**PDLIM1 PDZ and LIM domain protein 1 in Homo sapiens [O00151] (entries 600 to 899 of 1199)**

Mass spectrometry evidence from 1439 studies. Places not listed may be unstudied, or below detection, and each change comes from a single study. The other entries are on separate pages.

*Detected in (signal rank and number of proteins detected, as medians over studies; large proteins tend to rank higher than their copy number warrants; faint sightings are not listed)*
- SW1710 cells  no. 900 of 2500 (1 study)
- HFFF2 cells (Homo sapiens with Human betaherpesvirus 5)  no. 1500 of 6800 (1 study)
- Flp-In T-REx 293 cells  no. 1600 of 8300 (1 study)
- metastatic pancreatic ductal adenocarcinoma tumor  no. 1500 of 7000 (1 study)
- kidney  no. 1000 of 3100 (8 studies, middle half 860 to 1100)
- limbal epithelial stem cells  no. 1200 of 4100 (1 study)
- uterosacral ligament  no. 530 of 870 (1 study)
- cultured cancer cells  no. 1600 of 8300 (1 study)
- patient-derived tumoroids  no. 1500 of 6600 (1 study)
- peripheral blood AML blasts  no. 1400 of 5500 (1 study)
- amniotic fluid cells  no. 860 of 2200 (2 studies, 740 to 980)
- HK-2 cells (Homo sapiens with Severe acute respiratory syndrome coronavirus 2)  no. 1200 of 4300 (1 study)
- frontal lobe  no. 990 of 3000 (1 study)
- NCI-H1568 cells  no. 1600 of 7200 (1 study)
- giant cell tumor of bone cells  no. 1500 of 7000 (1 study)
- gastric tumor stroma  no. 740 of 1500 (1 study)
- SW480 cells  no. 1500 of 6700 (8 studies, middle half 1300 to 1900)
- prostate  no. 950 of 2500 (4 studies, 370 to 1200)
- sputum  no. 830 of 1900 (2 studies)
- hematopoietic stem cells  no. 1100 of 3500 (1 study)
- MCF-7 cells  no. 1300 of 4600 (32 studies, middle half 820 to 1600)
- CD4+CCR6+ T cells  no. 1300 of 5000 (1 study)
- SK-N-SH cells (Homo sapiens with Japanese encephalitis virus)  no. 1100 of 3200 (1 study)
- SK-N-BE(2) cells  no. 1500 of 6600 (2 studies, 520 to 2600)
- SK-N-SH cells (Homo sapiens with West Nile virus)  no. 1100 of 3200 (1 study)
- synovial fibroblasts  no. 1200 of 4100 (2 studies, 850 to 1600)
- LM2 cells  no. 1700 of 7400 (1 study)
- bone marrow mesenchymal stem cells  no. 1200 of 4000 (3 studies, 640 to 1600)
- cerebral organoids  no. 1600 of 6500 (6 studies, 1000 to 3100)
- MIA PaCa-2 cells  no. 1400 of 5200 (9 studies, middle half 1200 to 2500)
- SK-N-SH cells  no. 1200 of 3300 (1 study)
- lens  no. 630 of 980 (1 study)
- RERF-LC-KJ cells  no. 1200 of 3300 (1 study)
- WM239A cells  no. 1700 of 7200 (1 study)
- iPSC-derived cardiac cells  no. 1700 of 6800 (1 study)
- skull bone marrow  no. 1300 of 4300 (1 study)
- UPMM2 cells  no. 1100 of 3000 (1 study)
- WaGa cells (Homo sapiens with Merkel cell polyomavirus)  no. 1300 of 4200 (1 study)
- uterine fluid  no. 1000 of 2400 (1 study)
- seminal vesicle  no. 880 of 1800 (1 study)
- myotubes  no. 1000 of 2500 (3 studies, 890 to 1200)
- iPSC-derived midbrain progenitor cells  no. 1700 of 6700 (1 study)
- motor cortex  no. 1100 of 3000 (1 study)
- CD8+ CAR-T cells  no. 1700 of 6400 (1 study)
- HCCLM3 cells  no. 1600 of 5800 (1 study)
- 2102Ep cells  no. 1200 of 3200 (1 study)
- 22Rv1 cells  no. 1500 of 5100 (8 studies, middle half 660 to 2500)
- HEK293T cells (Homo sapiens with Severe acute respiratory syndrome coronavirus 2)  no. 1500 of 5200 (1 study)
- foreskin fibroblasts  no. 1200 of 3000 (3 studies, 320 to 2100)
- SW620 cells  no. 1700 of 6500 (5 studies, 1400 to 3100)
- kidney cortex  no. 1200 of 3100 (3 studies, 590 to 1400)
- meninges  no. 1100 of 2800 (2 studies)
- OMM2.5 cells  no. 1200 of 3400 (1 study)
- JHOC-5 cells  no. 1800 of 6900 (2 studies, 1100 to 2500)
- vertebra  no. 1600 of 5700 (1 study)
- SK-MEL-2 cells  no. 1800 of 6600 (1 study)
- Merkel cell carcinoma xenograft tumor (Homo sapiens with Mus musculus)  no. 2300 of 11000 (1 study)
- HK-2 cells  no. 1500 of 4600 (2 studies, 920 to 2100)
- SW48 cells  no. 1300 of 3400 (1 study)
- skull  no. 1600 of 5100 (1 study)
- GSC456 glioblastoma stem cells  no. 1900 of 7000 (1 study)
- kidney organoids  no. 1400 of 3800 (2 studies, 1100 to 1700)
- sonicate fluid  no. 980 of 1900 (2 studies, 540 to 1400)
- NT2-D1 cells  no. 1600 of 4800 (1 study)
- RMG-1 cells  no. 1200 of 2500 (1 study)
- glioma stem cells  no. 2100 of 8500 (2 studies, 2100 to 2200)
- HT-1080 cells  no. 1600 of 5000 (5 studies, 1100 to 2100)
- thymus  no. 1300 of 3100 (1 study)
- iris  no. 1200 of 2800 (1 study)
- glioblastoma tumor  no. 1300 of 3100 (1 study)
- UPMM3 cells  no. 1300 of 3200 (1 study)
- stem cell-derived cerebral organoids  no. 1800 of 5600 (1 study)
- KM12SM cells  no. 1900 of 6700 (1 study)
- gastric tumor tissue  no. 960 of 1500 (1 study)
- RC-K8 cells  no. 2200 of 7800 (1 study)
- LN-229 cells  no. 1400 of 2900 (1 study)
- K029A cells  no. 2100 of 6600 (1 study)
- intermediate monocytes  no. 1700 of 4100 (1 study)
- pelvis  no. 1900 of 5400 (1 study)
- bone marrow plasma cells  no. 1800 of 4900 (2 studies, 1300 to 2400)
- chorionic villi  no. 1000 of 1500 (1 study)
- granulosa cells  no. 1700 of 4000 (4 studies, 290 to 2000)
- HFF cells infected with parasites (Toxoplasma gondii with Homo sapiens)  no. 1700 of 4000 (1 study)
- SH-SY5Y cells  no. 2300 of 7500 (11 studies, middle half 1900 to 3800)
- appendix  no. 1200 of 2000 (1 study)
- CHME3 cells  no. 1600 of 3800 (1 study)
- stratum corneum  no. 1600 of 3500 (1 study)
- T-ALL cells  no. 1900 of 4800 (2 studies, 1200 to 2600)
- prostate cancer organoids  no. 2300 of 7100 (1 study)
- fibroblasts (Homo sapiens with Human betaherpesvirus 5)  no. 2200 of 6900 (1 study)
- THP-1 macrophages (Homo sapiens with Vaccinia virus)  no. 2300 of 7200 (1 study)
- OVSAHO cells  no. 1900 of 5000 (1 study)
- SK-MEL-28 cells  no. 2300 of 7000 (2 studies, 2100 to 2500)
- urine  no. 1300 of 2300 (1 study)
- THP-1 macrophages  no. 2100 of 5500 (6 studies, 1000 to 2300)
- HSC-6 cells  no. 1600 of 3200 (1 study)
- iPSC-derived neurons  no. 2300 of 6600 (3 studies, 700 to 3500)
- iPSC-derived dopaminergic neurons  no. 2600 of 8800 (1 study)
- type 2 skeletal muscle fibers  no. 1200 of 1900 (1 study)
- iPSC-derived neural cells  no. 2600 of 8300 (1 study)
- 92-1 cells  no. 1600 of 2900 (1 study)
- blood  no. 1700 of 3400 (1 study)
- T cells  no. 1600 of 3000 (3 studies, 720 to 3600)
- pancreatic β-like cell spheroids  no. 1400 of 2400 (1 study)
- KM12C cells  no. 2400 of 6800 (1 study)
- monocyte-derived dendritic cells  no. 1400 of 2100 (1 study)
- brainstem organoids  no. 1600 of 3000 (1 study)
- lymphoma cell lines  no. 2800 of 9100 (1 study)
- H1944 cells  no. 1500 of 2700 (1 study)
- SeAx cells  no. 1800 of 3500 (1 study)
- Ishikawa cells  no. 2200 of 5400 (2 studies, 1500 to 3000)
- H1688 cells  no. 1400 of 2200 (1 study)
- testis  no. 2400 of 5700 (1 study)
- NUGC-4 cells  no. 1500 of 2300 (1 study)
- iPSC-derived neuronal cells  no. 2700 of 7600 (1 study)
- MDA-MB-231-LM2 cells  no. 2400 of 5600 (1 study)
- LNCaP cells  no. 2500 of 6300 (5 studies, 1000 to 3900)
- differentiated neurons  no. 1800 of 3200 (1 study)
- U2OS cells  no. 2600 of 6700 (8 studies, middle half 1900 to 3100)
- myospheres  no. 1600 of 2500 (1 study)
- UMRC-2 cells  no. 1600 of 2400 (1 study)
- temporal artery  no. 2100 of 4200 (1 study)
- activated CD4+ T cells  no. 2000 of 3400 (1 study)
- SK-N-BE(2) cells (Homo sapiens with Human alphaherpesvirus 3)  no. 2500 of 5600 (1 study)
- iPSC-derived retinal pigment epithelium  no. 2900 of 7600 (1 study)
- KCNR cells  no. 3200 of 8700 (1 study)
- NBL-S cells  no. 2100 of 3900 (1 study)
- retinal pigment epithelium  no. 2900 of 7100 (1 study)
- pancreatic cancer cells  no. 2900 of 7000 (2 studies, 850 to 5000)
- diffuse intrinsic pontine glioma cells  no. 2200 of 3800 (1 study)
- intracellular in epithelial cells (Pseudomonas aeruginosa with Homo sapiens)  no. 2300 of 4200 (1 study)
- H1299 cells  no. 3100 of 7500 (2 studies, 1600 to 4500)
- cortical organoids  no. 2500 of 4900 (2 studies, 2200 to 2800)
- high-grade glioma  no. 2400 of 4600 (1 study)
- iPSC-derived midbrain dopaminergic neurons  no. 3000 of 6800 (2 studies, 2700 to 3300)
- iPSC-derived podocytes  no. 2100 of 3400 (1 study)
- iPSC-derived microglia  no. 3000 of 6700 (2 studies, 2100 to 3900)
- cartilage chondrocytes  no. 2100 of 3100 (1 study)
- Ramos cells  no. 2400 of 4200 (3 studies, 660 to 2900)
- blood neutrophils  no. 2200 of 3500 (4 studies, 1000 to 2600)
- NCI-H929 cells  no. 3600 of 8500 (1 study)
- MOLT-4 cells  no. 3200 of 6100 (1 study)
- SW480 and SW620 cells  no. 2400 of 3700 (1 study)
- NCI-H23 cells  no. 3200 of 6100 (2 studies, 2300 to 4000)
- pheochromocytoma cells  no. 2500 of 3600 (1 study)
- induced neurons  no. 3800 of 7600 (3 studies, 3000 to 5200)
- D283 Med cells  no. 4300 of 9600 (1 study)
- brain  no. 3700 of 6300 (1 study)
- white matter  no. 3900 of 6900 (1 study)
- microglia  no. 4100 of 7200 (1 study)
- telencephalic organoids  no. 3700 of 5900 (1 study)
- Ewing sarcoma xenograft tumors (Homo sapiens with Mus musculus)  no. 3700 of 5600 (1 study)
- vertebra bone marrow  no. 3700 of 5400 (1 study)
- hippocampal graft (Homo sapiens with Mus musculus)  no. 4800 of 7600 (1 study)
- Mast97 cells  no. 5200 of 8700 (1 study)
- MAST109 cells  no. 5800 of 8700 (1 study)

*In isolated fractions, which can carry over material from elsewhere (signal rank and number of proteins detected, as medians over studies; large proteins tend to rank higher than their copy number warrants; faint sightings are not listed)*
- iPSC-derived motor neurons, synaptosomes  no. 16 of 3300 (1 study)
- blood serum, peptide fraction  no. 8 of 140 (1 study)
- platelets, secretome  no. 75 of 1900 (1 study)
- NALM-6 cells, SMA-resistant membranes  no. 61 of 580 (1 study)
- platelets, extracellular vesicles  no. 64 of 570 (2 studies, 57 to 70)
- podocytes, integrin adhesion complexes  no. 49 of 320 (1 study)
- HNSCC cell lines, culture medium  no. 150 of 3000 (1 study)
- fibroblasts, cytosol  no. 240 of 6100 (1 study)
- cancer-associated myofibroblasts, culture medium  no. 100 of 1000 (1 study)
- iPSC-derived astrocytes, culture medium  no. 180 of 3100 (1 study)
- fibroblasts, cytosol (Homo sapiens with Murine respirovirus)  no. 260 of 5900 (1 study)
- MDS-L cells, nucleus  no. 170 of 2400 (1 study)
- HEK293F cells, cytoplasm  no. 270 of 5700 (1 study)
- BLaER1 cells, chromatin  no. 280 of 4800 (1 study)
- blood plasma, extracellular vesicles  no. 190 of 2000 (4 studies, 120 to 250)
- HepG2 cells, culture medium  no. 150 of 1100 (1 study)
- BEAS-2B cells, cytoplasm  no. 280 of 3800 (1 study)
- leukocyte- and platelet-rich fibrin, culture medium  no. 140 of 900 (1 study)
- keratinocytes, integrin adhesion complexes  no. 180 of 1500 (1 study)
- iPSC-derived astrocytes, extracellular vesicles  no. 290 of 3600 (1 study)
- HCA2 fibroblasts, cytosol  no. 85 of 300 (1 study)
- MDA-MB-231 cells, cytosol  no. 330 of 4200 (1 study)
- HaCaT cells, culture medium  no. 170 of 1100 (3 studies, 110 to 250)
- iPSC-derived astrocytes, extracellular vesicles (Homo sapiens with JC polyomavirus)  no. 310 of 3600 (1 study)
- DOK cells, migrasomes  no. 250 of 2300 (1 study)
- aorta, whole extract  no. 190 of 1200 (1 study)
- prostate cancer cells, culture medium  no. 330 of 3600 (2 studies, 210 to 450)
- trophectoderm stem cells, extracellular vesicles  no. 260 of 2300 (1 study)
- HBEC34-KT cells, culture medium  no. 200 of 1400 (1 study)
- aorta, heparin cation exchange peak  no. 240 of 1900 (1 study)
- hemodialysis filter membrane eluate, eluate  no. 180 of 1000 (1 study)
- BxPC-3 cells, culture medium  no. 290 of 2600 (1 study)
- LN-308 cells, culture medium  no. 190 of 1100 (1 study)
- pancreatic cancer cell lines, cell surface  no. 340 of 3600 (1 study)
- trophectoderm stem cells, nanovesicles  no. 260 of 2100 (1 study)
- keratinocytes, culture medium  no. 240 of 1600 (1 study)
- induced pluripotent stem cells, culture medium  no. 250 of 1600 (1 study)
- mesenchymal stromal cells, extracellular vesicles  no. 300 of 2200 (1 study)
- OE21 cells, culture medium  no. 220 of 1200 (1 study)
- pancreatic ductal adenocarcinoma cells, secretome  no. 360 of 3100 (1 study)
- MDA-MB-231 cells, culture medium  no. 280 of 1900 (2 studies, 170 to 400)
- blood plasma, depleted of abundant proteins  no. 290 of 1900 (6 studies, 100 to 490)
- colorectal cancer cell lines, culture medium  no. 420 of 4100 (1 study)
- Capan-2 cells, culture medium  no. 160 of 560 (1 study)
- PANC-1 cells, culture medium  no. 320 of 2200 (2 studies, 270 to 370)
- 16HBE14o- cells, extracellular vesicles  no. 230 of 1200 (1 study)
- Jurkat cells, extracellular vesicles  no. 460 of 4600 (1 study)
- cancer-associated fibroblasts, culture medium  no. 440 of 4100 (1 study)
- MDA-MB-231 cells, membranes  no. 460 of 4300 (1 study)
- foreskin fibroblasts, cytoplasm  no. 540 of 5900 (1 study)
- fibroblasts, culture medium  no. 180 of 620 (1 study)
- naive pluripotent stem cells, chromatin  no. 530 of 5600 (1 study)
- HEK293 cells, soluble fraction  no. 470 of 4300 (1 study)
- stomach, ultrafiltrate below 10 kDa  no. 300 of 1700 (1 study)
- lung cancer cell lines, culture medium  no. 480 of 4100 (1 study)
- pancreatic cancer cell lines, culture medium  no. 420 of 2900 (2 studies, 300 to 540)
- IMR-90 cells, soluble fraction  no. 660 of 7100 (1 study)
- HCC4011 cells, culture medium  no. 230 of 850 (1 study)
- glioblastoma cells, culture medium  no. 390 of 2400 (1 study)
- stem cells from human exfoliated deciduous teeth, culture medium  no. 370 of 2100 (1 study)
- HEK293 cells, cytosol  no. 480 of 3500 (1 study)
- nasal epithelial cells, mucus  no. 510 of 4000 (1 study)
- HCC4006 cells, culture medium  no. 240 of 850 (1 study)
- KOPN-8 cells, cell surface  no. 380 of 2100 (1 study)
- iPSC-derived cardiac fibroblast matrix, decellularized extracellular matrix  no. 640 of 5700 (1 study)
- colorectal cancer organoids, culture medium  no. 510 of 3700 (1 study)
- vascular smooth muscle cells, extracellular vesicles  no. 530 of 3900 (1 study)
- umbilical vein endothelial cells, mitochondria (Homo sapiens with Acinetobacter baumannii)  no. 440 of 2600 (1 study)
- JEG-3 cells, extracellular vesicles (Homo sapiens with Zika virus)  no. 360 of 1600 (1 study)
- N/TERT keratinocytes, cell surface  no. 480 of 2800 (1 study)
- aorta, anion exchange early peak  no. 310 of 1200 (1 study)
- breast cancer cell lines, culture medium  no. 350 of 1500 (1 study)
- PC-3 cells, extracellular vesicles  no. 290 of 1000 (1 study)
- MOLM-13 cells, mitochondria  no. 430 of 2100 (1 study)
- skin, cellular extract  no. 360 of 1500 (1 study)
- aorta, anion exchange late peak  no. 330 of 1200 (1 study)
- K562 cells, NP-40-soluble fraction  no. 730 of 5400 (1 study)
- bronchial epithelial cells, mucus  no. 630 of 4000 (1 study)
- HEK293 cells, nucleoplasm  no. 610 of 3700 (2 studies, 490 to 730)
- K562 cells, lysosomal insoluble fraction  no. 620 of 3600 (1 study)
- HCT116 cells, membranes  no. 660 of 3800 (1 study)
- dental pulp stem cells, culture medium  no. 530 of 2300 (1 study)
- SUIT-2 cells, culture medium  no. 480 of 1900 (1 study)
- brain microvascular endothelial cells, culture medium  no. 460 of 1700 (1 study)
- HD-MB03 cells, nucleus  no. 530 of 2200 (1 study)
- EBV B lymphoblastoid cells, cell surface  no. 600 of 2700 (1 study)
- LAPC-4 cells, extracellular vesicles  no. 870 of 5600 (1 study)
- BV-173 cells, cell surface  no. 590 of 2500 (1 study)
- Man-13 embryonic stem cells, culture medium  no. 570 of 2300 (1 study)
- SW480 cells, culture medium  no. 850 of 5100 (1 study)
- HUVEC, culture medium  no. 670 of 3100 (1 study)
- engineered vascular tissue, ECM-enriched extract (guanidine)  no. 1100 of 7800 (1 study)
- HEK293 cells, mitochondria  no. 720 of 3400 (5 studies, 440 to 980)
- HEK293F cells, nucleus  no. 890 of 5100 (1 study)
- apoptotic bodies, extracellular vesicles  no. 600 of 2200 (1 study)
- MDA-MB-231 cells, sheddome supernatant  no. 580 of 2100 (1 study)
- THP-1 cells, culture medium  no. 560 of 2000 (1 study)
- Caco-2 cells, culture medium  no. 590 of 2200 (1 study)
- LS1034 cells, culture medium  no. 970 of 5700 (1 study)
- HEK293F cells, cytosol  no. 690 of 2900 (1 study)
- TOM-1 cells, cell surface  no. 630 of 2300 (1 study)
- WI-26 fibroblasts, culture medium  no. 580 of 2000 (1 study)
- HEK293T cells, mitochondria  no. 700 of 2800 (1 study)
- 16HBE14o- cells, microvesicles  no. 820 of 3800 (1 study)
- K562 cells, lysosomes  no. 820 of 3700 (1 study)
- SiHa cells, cytoplasm  no. 630 of 2200 (1 study)
- engineered vascular tissue, soluble extract  no. 1200 of 8100 (1 study)
- SUP-B15 cells, cell surface  no. 690 of 2300 (1 study)
- HEK293 cells, culture medium  no. 720 of 2500 (1 study)
- hippocampus, RIPA buffer extract  no. 940 of 4200 (1 study)
- kidney organoids, cellular fraction  no. 950 of 4100 (1 study)
- HCT116 cells, cytoplasm  no. 840 of 3200 (1 study)
- fibroblasts, mitochondria-enriched membranes  no. 840 of 3100 (1 study)
- glioblastoma cells, mitochondria-associated membranes  no. 1300 of 7500 (1 study)
- amniotic fluid, extracellular vesicles  no. 1000 of 4100 (2 studies, 740 to 1300)
- 16HBE14o- cells, microvesicles (Homo sapiens with Mycobacteroides abscessus)  no. 1100 of 4500 (1 study)
- MDA-MB-231 cells, nucleus  no. 1200 of 4600 (1 study)
- A549 cells, early endosomes (Homo sapiens with Influenza A virus)  no. 1500 of 7400 (1 study)
- PC-3 cells, membranes  no. 1200 of 4600 (1 study)
- hippocampus, lysis buffer extract  no. 1200 of 4300 (1 study)
- retina, RIPA buffer extract  no. 1300 of 4600 (1 study)
- retina, lysis buffer extract  no. 1300 of 4400 (1 study)
- cerebral cortex, microvessels  no. 1700 of 6100 (1 study)
- Huh7 cells, cytoplasm  no. 1700 of 5700 (1 study)
- fibroblasts, nucleus (Homo sapiens with Murine respirovirus)  no. 1800 of 6600 (1 study)
- fibroblasts, nucleus  no. 1800 of 6600 (1 study)
- IMR-90 cells, insoluble fraction  no. 2100 of 7300 (1 study)

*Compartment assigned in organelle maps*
- cytoplasm  MRC-5 cells, fibroblasts
- cytosol  U2OS cells, HFFF2 cells, SGBS adipocytes, SGBS preadipocytes, HaCaT cells, CFBE41o- cells, A549 cells

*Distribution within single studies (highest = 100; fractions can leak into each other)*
- upper aerodigestive tract cancer cell lines 100, esophagus cancer cell lines 84, urinary tract cancer cells 80, stomach cancer cell lines 78, down to soft tissue cancer cell lines 9
- HCC1937 cells 100, HCC70 cells 95, HCC1954 cells 93, HCC1569 cells 67, down to MCF7 cells 45
- CAL-51 cells 100, SUM149PT cells 94, BT-20 cells 83, HCC1143 cells 82, down to HCC1419 cells 40
- HCC1937 cells 100, MDA-MB-468 cells 60, MDA-MB-231 cells 58, HCC1599 cells 39, down to MDA-MB-453 cells 26
- induced pluripotent stem cells 100, neural progenitor cells 25
- liver sinusoidal endothelial cells 100, hepatic stellate cells 41, hepatocytes 19, Kupffer cells 12
- induced pluripotent stem cells 100, HT-29 cells 71, RKO cells 9
- embryoid bodies 100, embryonic stem cells 75, foreskin fibroblasts 53
- A-498 cells 100, ECRF24 cells 29, ACHN cells 23, Caki-1 cells 19, down to Caki-2 cells 14
- KOPN-8 cells cell surface 100, BV-173 cells cell surface 71, EBV B lymphoblastoid cells cell surface 60, TOM-1 cells cell surface 57, down to REH cells cell surface 5
- RS4;11 cells 100, SD-1 cells 97, MOLM-13 cells 77, HEL92.1.7 cells 66, down to HL-60 cells 1
- RPMI-7951 cells 100, SK-MEL-3 cells 61, A375 cells 26, SK-MEL-1 cells 13, down to SH-4 cells 2
- NALM-6 cells 100, NALL-1 cells 75, MHH-CALL-4 cells 71, Kasumi-10 cells 71, down to P12-ICHIKAWA cells 15
- KYSE-270 cells 100, COR-L24 cells 90, TT cells 76, SU.86.86 cells 37
- Hs 766T cells 100, PL45 cells 36, AsPC-1 cells 33, MIA PaCa-2 cells 4